Drosophila melanogaster Tsp5D – Tetraspanin [M9PDV2]

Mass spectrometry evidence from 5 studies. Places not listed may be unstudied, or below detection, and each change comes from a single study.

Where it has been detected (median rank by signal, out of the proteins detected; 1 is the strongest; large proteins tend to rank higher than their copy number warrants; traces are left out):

head  no. 660 of 5300 (3 studies, 250 to 930)
larva  no. 670 of 5000 (1 study)
whole body  no. 1200 of 4300 (2 studies)